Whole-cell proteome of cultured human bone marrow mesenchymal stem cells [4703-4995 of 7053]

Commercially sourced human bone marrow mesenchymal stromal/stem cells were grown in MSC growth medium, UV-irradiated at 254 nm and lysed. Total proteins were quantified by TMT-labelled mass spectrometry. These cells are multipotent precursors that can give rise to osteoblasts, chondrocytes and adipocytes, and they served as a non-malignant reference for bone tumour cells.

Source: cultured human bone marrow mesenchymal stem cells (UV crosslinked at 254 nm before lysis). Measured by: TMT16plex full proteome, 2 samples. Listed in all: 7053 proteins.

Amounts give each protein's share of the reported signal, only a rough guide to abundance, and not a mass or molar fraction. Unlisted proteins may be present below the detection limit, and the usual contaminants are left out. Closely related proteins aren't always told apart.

4703. QPCTL, Glutaminyl-peptide cyclotransferase-like protein — 30 ppm
4704. RNGTT, mRNA-capping enzyme — 29 ppm
4705. OSBPL6, Oxysterol-binding protein-related protein 6 — 29 ppm
4706. SZRD1, SUZ RNA-binding domain-containing — 29 ppm
4707. CDR2, Cerebellar degeneration-related protein 2 — 29 ppm
4708. CHCHD6, MICOS complex subunit — 29 ppm
4709. TSPAN9, Tetraspanin — 29 ppm
4710. REXO1, RNA exonuclease 1 homolog — 29 ppm
4711. BCAS3, Breast carcinoma-amplified sequence 3 — 29 ppm
4712. CEP170B, Centrosomal protein of 170 kDa protein B — 29 ppm
4713. PRKD1, Serine/threonine-protein kinase D1 — 29 ppm
4714. UBE2R2, Ubiquitin-conjugating enzyme E2 R2 — 29 ppm
4715. BRAF, Serine/threonine-protein kinase B-raf — 29 ppm
4716. IL6ST, Interleukin-6 receptor subunit beta — 29 ppm
4717. GSDMD, Gasdermin domain containing 1, isoform CRA_d — 29 ppm
4718. GPRIN1, G protein-regulated inducer of neurite outgrowth 1 — 29 ppm
4719. CCDC43, CCDC43 protein — 29 ppm
4720. PTAR1, Protein prenyltransferase alpha subunit repeat-containing protein 1 — 29 ppm
4721. TOMM20, Mitochondrial import receptor subunit TOM20 homolog — 29 ppm
4722. ANKRD44, Serine/threonine-protein phosphatase 6 regulatory ankyrin repeat subunit B — 29 ppm
4723. C7orf50, Cholesin — 29 ppm
4724. RALGPS2, Ras-specific guanine nucleotide-releasing factor RalGPS2 — 29 ppm
4725. WRAP53, Telomerase Cajal body protein 1 — 29 ppm
4726. ZFP36L1, mRNA decay activator protein ZFP36L1 — 29 ppm
4727. STK38L, Serine/threonine-protein kinase 38-like — 29 ppm
4728. WDR89, WD repeat-containing protein 89 — 29 ppm
4729. RAD17, Cell cycle checkpoint protein RAD17 — 29 ppm
4730. FAM210A, Protein FAM210A — 29 ppm
4731. C8orf33, UPF0488 protein C8orf33 — 29 ppm
4732. ALDH5A1, Succinate-semialdehyde dehydrogenase, mitochondrial — 29 ppm
4733. NAPRT, Nicotinate phosphoribosyltransferase — 29 ppm
4734. TARBP1, tRNA (guanosine(18)-2'-O)-methyltransferase TARBP1 — 29 ppm
4735. ZEB2, Zinc finger E-box binding homeobox 2 — 29 ppm
4736. RPP38, Ribonuclease P protein subunit p38 — 29 ppm
4737. RNF25, E3 ubiquitin-protein ligase RNF25 — 29 ppm
4738. MEN1, Menin — 29 ppm
4739. HIVEP1, Zinc finger protein 40 — 29 ppm
4740. TTL, Tubulin--tyrosine ligase — 29 ppm
4741. UQCC1, Ubiquinol-cytochrome c reductase complex assembly factor 1 — 29 ppm
4742. MTSS1L, MTSS1-like protein — 29 ppm
4743. TXNDC11, Thioredoxin domain-containing protein 11 — 29 ppm
4744. VMA21, Vacuolar ATPase assembly integral membrane protein VMA21 — 29 ppm
4745. SSH1, Protein phosphatase Slingshot homolog 1 — 29 ppm
4746. POLR3F, DNA-directed RNA polymerase III subunit RPC6 — 29 ppm
4747. COQ8A, Atypical kinase COQ8A, mitochondrial — 29 ppm
4748. MLLT1, Protein ENL — 29 ppm
4749. TIMP1, Metalloproteinase inhibitor 1 — 29 ppm
4750. TMEM70, Transmembrane protein 70, mitochondrial — 29 ppm
4751. FOXO3, Forkhead box protein O3 — 29 ppm
4752. NUDT10, Diphosphoinositol polyphosphate phosphohydrolase 3-alpha — 29 ppm
4753. RNF34, E3 ubiquitin-protein ligase RNF34 — 29 ppm
4754. TCAF2, TRPM8 channel-associated factor 2 — 29 ppm
4755. SPG11, Spatacsin — 29 ppm
4756. TRIM38, E3 ubiquitin-protein ligase TRIM38 — 29 ppm
4757. WWTR1, WW domain-containing transcription regulator protein 1 — 29 ppm
4758. BCL7C, B-cell CLL/lymphoma 7 protein family member C — 29 ppm
4759. IER3IP1, Immediate early response 3-interacting protein 1 — 29 ppm
4760. MTX3, Metaxin-3 — 29 ppm
4761. ARNT, Aryl hydrocarbon receptor nuclear translocator — 29 ppm
4762. RCOR2, REST corepressor 2 — 29 ppm
4763. CWF19L2, CWF19-like protein 2 — 29 ppm
4764. TSPAN14, Tetraspanin — 29 ppm
4765. TCEAL4, Transcription elongation factor A protein-like 4 — 29 ppm
4766. FBXW9, F-box/WD repeat-containing protein 9 — 29 ppm
4767. RASA2, Ras GTPase-activating protein 2 — 29 ppm
4768. NDUFB11, NADH dehydrogenase [ubiquinone] 1 beta subcomplex subunit 11, mitochondrial — 29 ppm
4769. RHOC, Rho-related GTP-binding protein RhoC — 29 ppm
4770. GTSE1, G2 and S phase-expressed protein 1 — 29 ppm
4771. C8orf82, UPF0598 protein C8orf82 — 29 ppm
4772. UTP23, rRNA-processing protein UTP23 homolog — 28 ppm
4773. METTL7B, Methyltransferase-like protein 7B — 28 ppm
4774. C7orf25, UPF0415 protein C7orf25 — 28 ppm
4775. ZNF318, Zinc finger protein 318 — 28 ppm
4776. HN1, Hematological and neurological-expressed 1 protein — 28 ppm
4777. SKIC8, Superkiller complex protein 8 — 28 ppm
4778. CIR1, Corepressor interacting with RBPJ 1 — 28 ppm
4779. VMA12, Vacuolar ATPase assembly protein VMA12 — 28 ppm
4780. HIRA, Protein HIRA — 28 ppm
4781. BABAM2, BRISC and BRCA1-A complex member 2 — 28 ppm
4782. MICU2, Calcium uptake protein 2, mitochondrial — 28 ppm
4783. ASF1B, Histone chaperone ASF1B — 28 ppm
4784. LSM2, U6 snRNA-associated Sm-like protein LSm2 — 28 ppm
4785. BRI3BP, BRI3-binding protein — 28 ppm
4786. KATNA1, Katanin p60 ATPase-containing subunit A1 — 28 ppm
4787. TRIM47, E3 ubiquitin-protein ligase TRIM47 — 28 ppm
4788. FAU, 40S ribosomal protein S30 — 28 ppm
4789. ERRFI1, ERBB receptor feedback inhibitor 1 — 28 ppm
4790. TGOLN2, Trans-Golgi network integral membrane protein 2 — 28 ppm
4791. DDTL, D-dopachrome decarboxylase-like protein — 28 ppm
4792. TUFT1, Tuftelin — 28 ppm
4793. NCS1, Neuronal calcium sensor 1 — 28 ppm
4794. ATG12, Ubiquitin-like protein ATG12 — 28 ppm
4795. SARS2, Serine--tRNA ligase, mitochondrial — 28 ppm
4796. DHX40, Probable ATP-dependent RNA helicase DHX40 — 28 ppm
4797. ZBTB11, Zinc finger and BTB domain-containing protein 11 — 28 ppm
4798. USP22, Ubiquitin carboxyl-terminal hydrolase 22 — 28 ppm
4799. STEEP1, STING ER exit protein — 28 ppm
4800. CCDC167, Coiled-coil domain-containing protein 167 — 28 ppm
4801. CTDSPL2, CTD small phosphatase-like protein 2 — 28 ppm
4802. SLC5A6, Sodium-dependent multivitamin transporter — 28 ppm
4803. RFK, Riboflavin kinase — 28 ppm
4804. RAB5IF, GEL complex subunit OPTI — 28 ppm
4805. SGTB, Small glutamine-rich tetratricopeptide repeat-containing protein beta — 28 ppm
4806. PHF20L1, PHD finger protein 20-like protein 1 — 28 ppm
4807. SIRT6, NAD-dependent protein deacylase sirtuin-6 — 28 ppm
4808. ITPK1, Inositol-tetrakisphosphate 1-kinase — 28 ppm
4809. SCAF1, Splicing factor, arginine/serine-rich 19 — 28 ppm
4810. GALC, Galactocerebrosidase — 28 ppm
4811. MIS12, Protein MIS12 homolog — 28 ppm
4812. MAPKAP1, Target of rapamycin complex 2 subunit MAPKAP1 — 28 ppm
4813. NGLY1, Peptide-N(4)-(N-acetyl-beta-glucosaminyl)asparagine amidase — 28 ppm
4814. CDK14, Cyclin-dependent kinase 14 — 28 ppm
4815. TEAD1, Transcriptional enhancer factor TEF-1 — 28 ppm
4816. ZMYND11, Zinc finger MYND domain-containing protein 11 — 28 ppm
4817. HAUS5, HAUS augmin-like complex subunit 5 — 28 ppm
4818. SLC30A1, Proton-coupled zinc antiporter SLC30A1 — 28 ppm
4819. PLEKHG4, Puratrophin-1 — 28 ppm
4820. ZNF687, Zinc finger protein 687 — 28 ppm
4821. PPP4R3B, Serine/threonine-protein phosphatase 4 regulatory subunit 3B — 28 ppm
4822. B2M, Beta-2-microglobulin — 28 ppm
4823. SESTD1, SEC14 domain and spectrin repeat-containing protein 1 — 28 ppm
4824. DCAF11, DDB1- and CUL4-associated factor 11 — 28 ppm
4825. SIGMAR1, Sigma non-opioid intracellular receptor 1 — 28 ppm
4826. ASDURF, ASNSD1 upstream open reading frame protein — 28 ppm
4827. TAF5L, TAF5-like RNA polymerase II p300/CBP-associated factor-associated factor 65 kDa subunit 5L — 28 ppm
4828. MLPH, Melanophilin — 28 ppm
4829. C2orf69, Mitochondrial protein C2orf69 — 28 ppm
4830. ERBB2, Receptor tyrosine-protein kinase erbB-2 — 28 ppm
4831. NFX1, Transcriptional repressor NF-X1 — 28 ppm
4832. TMEM30A, Cell cycle control protein 50A — 28 ppm
4833. TRIM4, E3 ubiquitin-protein ligase TRIM4 — 28 ppm
4834. INPP4A, Inositol polyphosphate-4-phosphatase type I A — 27 ppm
4835. FKBP2, Peptidyl-prolyl cis-trans isomerase FKBP2 — 27 ppm
4836. PPP1R37, Protein phosphatase 1 regulatory subunit 37 — 27 ppm
4837. SLC7A11, Cystine/glutamate transporter — 27 ppm
4838. PTER, N-acetyltaurine hydrolase — 27 ppm
4839. CFAP298, Cilia- and flagella-associated protein 298 — 27 ppm
4840. FUT11, GDP-fucose protein O-fucosyltransferase 4 — 27 ppm
4841. CBWD2, COBW domain-containing protein 2 — 27 ppm
4842. IQSEC1, IQ motif and SEC7 domain-containing protein 1 — 27 ppm
4843. NCDN, Neurochondrin — 27 ppm
4844. MRM1, rRNA methyltransferase 1, mitochondrial — 27 ppm
4845. UNG, Uracil-DNA glycosylase — 27 ppm
4846. SCAMP2, Secretory carrier-associated membrane protein 2 — 27 ppm
4847. FADS3, Fatty acid desaturase 3 — 27 ppm
4848. GPC4, Glypican-4 — 27 ppm
4849. QRSL1, Glutamyl-tRNA(Gln) amidotransferase subunit A, mitochondrial — 27 ppm
4850. SPOUT1, 28S rRNA (uridine-N(3))-methyltransferase — 27 ppm
4851. NRP2, Neuropilin-2 — 27 ppm
4852. NUDT15, Nucleotide triphosphate diphosphatase NUDT15 — 27 ppm
4853. FPGS, Folylpolyglutamate synthase, mitochondrial — 27 ppm
4854. CHTF18, Chromosome transmission fidelity protein 18 homolog — 27 ppm
4855. GLE1, mRNA export factor GLE1 — 27 ppm
4856. TUBGCP4, Gamma-tubulin complex component 4 — 27 ppm
4857. PHLPP1, PH domain leucine-rich repeat-containing protein phosphatase 1 — 27 ppm
4858. C3orf38, Uncharacterized protein C3orf38 — 27 ppm
4859. CENPV, Centromere protein V — 27 ppm
4860. BET1L, BET1-like protein — 27 ppm
4861. KCNK2, Potassium channel subfamily K member 2 — 27 ppm
4862. PPT2, HCG1999928, isoform CRA_a — 27 ppm
4863. SDC1, Syndecan-1 — 27 ppm
4864. TAF2, Transcription initiation factor TFIID subunit 2 — 27 ppm
4865. MIER1, Mesoderm induction early response protein 1 — 27 ppm
4866. NSL1, Kinetochore-associated protein NSL1 homolog — 27 ppm
4867. CASC3, Protein CASC3 — 27 ppm
4868. ERCC4, DNA repair endonuclease XPF — 27 ppm
4869. CDC20, Cell division cycle protein 20 homolog — 27 ppm
4870. MGRN1, E3 ubiquitin-protein ligase MGRN1 — 27 ppm
4871. MYADM, Myeloid-associated differentiation marker — 27 ppm
4872. MEAF6, Chromatin modification-related protein MEAF6 — 27 ppm
4873. TAF4, Transcription initiation factor TFIID subunit 4 — 27 ppm
4874. BRD7, Bromodomain-containing protein 7 — 27 ppm
4875. STXBP2, Syntaxin-binding protein 2 — 27 ppm
4876. UBE2J2, Ubiquitin-conjugating enzyme E2 J2 — 27 ppm
4877. DNAH2, Dynein axonemal heavy chain 2 — 27 ppm
4878. XYLB, Xylulose kinase — 27 ppm
4879. C5orf24, UPF0461 protein C5orf24 — 27 ppm
4880. MRAS, Ras-related protein M-Ras — 27 ppm
4881. NME6, Nucleoside diphosphate kinase — 27 ppm
4882. TSEN34, tRNA-splicing endonuclease subunit Sen34 — 27 ppm
4883. C17orf80, Mitochondrial nucleoid associated protein 1 — 27 ppm
4884. DCUN1D3, DCN1-like protein 3 — 26 ppm
4885. STX17, Syntaxin-17 — 26 ppm
4886. MRPL10, Large ribosomal subunit protein uL10m — 26 ppm
4887. SELO, Selenoprotein O — 26 ppm
4888. IGFBP3, Insulin-like growth factor binding protein 3 — 26 ppm
4889. PEX11B, Peroxisomal membrane protein 11B — 26 ppm
4890. RBM42, RNA-binding protein 42 — 26 ppm
4891. CROT, Peroxisomal carnitine O-octanoyltransferase — 26 ppm
4892. MIS18A, Protein Mis18-alpha — 26 ppm
4893. KANSL3, KAT8 regulatory NSL complex subunit 3 — 26 ppm
4894. OMA1, Metalloendopeptidase OMA1, mitochondrial — 26 ppm
4895. CCNH, Cyclin-H — 26 ppm
4896. RAB9A, Ras-related protein Rab-9A — 26 ppm
4897. NAXE, NAD(P)H-hydrate epimerase — 26 ppm
4898. WWP2, NEDD4-like E3 ubiquitin-protein ligase WWP2 — 26 ppm
4899. PHF10, PHD finger protein 10 — 26 ppm
4900. TSPYL5, Testis-specific Y-encoded-like protein 5 — 26 ppm
4901. SYNGR2, Synaptogyrin-2 — 26 ppm
4902. CDS2, Phosphatidate cytidylyltransferase 2 — 26 ppm
4903. TRIM27, Zinc finger protein RFP — 26 ppm
4904. WDR62, WD repeat-containing protein 62 — 26 ppm
4905. DSTYK, Dual serine/threonine and tyrosine protein kinase — 26 ppm
4906. MED4, Mediator of RNA polymerase II transcription subunit 4 — 26 ppm
4907. CENPB, Major centromere autoantigen B — 26 ppm
4908. NARS2, Asparaginyl-tRNA synthetase — 26 ppm
4909. TCP11L1, T-complex protein 11-like protein 1 — 26 ppm
4910. PHF8, Histone lysine demethylase PHF8 — 26 ppm
4911. NR2C2, Nuclear receptor subfamily 2 group C member 2 — 26 ppm
4912. HMGCL, Hydroxymethylglutaryl-CoA lyase, mitochondrial — 26 ppm
4913. TGFBR1, Receptor protein serine/threonine kinase — 26 ppm
4914. MEX3D, RNA-binding protein MEX3D — 26 ppm
4915. CARHSP1, Calcium-regulated heat-stable protein 1 — 26 ppm
4916. MRPS6, Small ribosomal subunit protein bS6m — 26 ppm
4917. NCAM2, Neural cell adhesion molecule 2 — 26 ppm
4918. NCOA2, Nuclear receptor coactivator 2 — 26 ppm
4919. TIA1, Nucleolysin TIA-1 isoform p40 — 26 ppm
4920. AKTIP, AKT-interacting protein — 26 ppm
4921. SNRPD1, Small nuclear ribonucleoprotein Sm D1 — 26 ppm
4922. ACOT8, Acyl-coenzyme A thioesterase 8 — 26 ppm
4923. SLC35E1, Solute carrier family 35 member E1 — 26 ppm
4924. AGO1, Protein argonaute-1 — 26 ppm
4925. ORC5, Origin recognition complex subunit 5 — 26 ppm
4926. SAR1A, Small COPII coat GTPase SAR1A — 26 ppm
4927. PRKAG2, 5'-AMP-activated protein kinase subunit gamma-2 — 26 ppm
4928. C17orf75, Protein Njmu-R1 — 26 ppm
4929. HCFC2, Host cell factor 2 — 26 ppm
4930. CCNA2, Cyclin-A2 — 26 ppm
4931. MRTFA, MKL/myocardin-like protein 1 — 26 ppm
4932. STRBP, Spermatid perinuclear RNA-binding protein — 26 ppm
4933. GLA, Alpha-galactosidase A — 26 ppm
4934. DTWD1, DTW domain-containing protein 1 — 26 ppm
4935. CHST14, Carbohydrate sulfotransferase 14 — 26 ppm
4936. CISD1, CDGSH iron-sulfur domain-containing protein 1 — 26 ppm
4937. TEX2, Testis-expressed sequence 2 protein — 26 ppm
4938. RPS27, Small ribosomal subunit protein eS27 — 26 ppm
4939. C18orf8, Regulator of MON1-CCZ1 complex — 26 ppm
4940. KDM2A, Lysine-specific demethylase 2A — 26 ppm
4941. PDE1C, Dual specificity calcium/calmodulin-dependent 3',5'-cyclic nucleotide phosphodiesterase 1C — 26 ppm
4942. GEMIN8, Gem-associated protein 8 — 26 ppm
4943. SULF1, Extracellular sulfatase Sulf-1 — 26 ppm
4944. TAF7, Transcription initiation factor TFIID subunit 7 — 26 ppm
4945. EPDR1, Mammalian ependymin-related protein 1 — 26 ppm
4946. BORCS6, BLOC-1-related complex subunit 6 — 26 ppm
4947. PTRH1, Probable peptidyl-tRNA hydrolase — 25 ppm
4948. RCC1L, RCC1-like G exchanging factor-like protein — 25 ppm
4949. TMEM63B, CSC1-like protein 2 — 25 ppm
4950. RPP14, Ribonuclease P protein subunit p14 — 25 ppm
4951. PRPF38B, Pre-mRNA-splicing factor 38B — 25 ppm
4952. HMG20B, SWI/SNF-related matrix-associated actin-dependent regulator of chromatin subfamily E member 1-related — 25 ppm
4953. KCNMA1, Calcium-activated potassium channel subunit alpha-1 — 25 ppm
4954. STEAP2, Metalloreductase STEAP2 — 25 ppm
4955. MED8, Mediator of RNA polymerase II transcription subunit 8 — 25 ppm
4956. TEFM, Transcription elongation factor, mitochondrial — 25 ppm
4957. ZDHHC20, Palmitoyltransferase — 25 ppm
4958. NAT1, Arylamine N-acetyltransferase 1 — 25 ppm
4959. CEP85, Centrosomal protein of 85 kDa — 25 ppm
4960. DTNBP1, Dysbindin — 25 ppm
4961. NADK, NAD kinase — 25 ppm
4962. FIS1, Mitochondrial fission 1 protein — 25 ppm
4963. TTC28, Tetratricopeptide repeat protein 28 — 25 ppm
4964. CDKL5, Cyclin-dependent kinase-like 5 — 25 ppm
4965. TTC17, Tetratricopeptide repeat protein 17 — 25 ppm
4966. WDSUB1, WD repeat, SAM and U-box domain-containing protein 1 — 25 ppm
4967. HNMT, Histamine N-methyltransferase — 25 ppm
4968. KRAS, GTPase KRas — 25 ppm
4969. HPF1, Histone PARylation factor 1 — 25 ppm
4970. CHD6, Chromodomain-helicase-DNA-binding protein 6 — 25 ppm
4971. PM20D2, Xaa-Arg dipeptidase — 25 ppm
4972. CPNE8, Copine-8 — 25 ppm
4973. LRRC8D, Volume-regulated anion channel subunit LRRC8D — 25 ppm
4974. USP12, Ubiquitin carboxyl-terminal hydrolase 12 — 25 ppm
4975. ALKBH5, RNA demethylase ALKBH5 — 25 ppm
4976. FOXK2, Forkhead box protein K2 — 25 ppm
4977. PACSIN3, Protein kinase C and casein kinase substrate in neurons protein 3 — 25 ppm
4978. MACROD1, ADP-ribose glycohydrolase MACROD1 — 25 ppm
4979. GGA2, ADP-ribosylation factor-binding protein GGA2 — 25 ppm
4980. MAP3K2, Mitogen-activated protein kinase kinase kinase 2 — 25 ppm
4981. ENPP4, Bis(5'-adenosyl)-triphosphatase ENPP4 — 25 ppm
4982. FOXJ2, Forkhead box protein J2 — 25 ppm
4983. ZNF346, Zinc finger protein 346 — 25 ppm
4984. METTL16, Methyltransferase-like protein 16 — 25 ppm
4985. PCDH9, PCDH9 protein — 25 ppm
4986. AMOTL2, Angiomotin-like protein 2 — 25 ppm
4987. A0A0B4J2A0, Sedoheptulokinase — 25 ppm
4988. LPXN, Leupaxin — 25 ppm
4989. SLC30A9, Proton-coupled zinc antiporter SLC30A9, mitochondrial — 25 ppm
4990. NCOA4, Nuclear receptor coactivator 4 — 25 ppm
4991. PLA2G15, Group XV phospholipase A2 — 25 ppm
4992. OSBPL5, Oxysterol-binding protein-related protein 5 — 25 ppm
4993. PIGO, GPI ethanolamine phosphate transferase 3, catalytic subunit — 25 ppm
4994. NECTIN3, Nectin-3 — 25 ppm
4995. URGCP, Up-regulator of cell proliferation — 25 ppm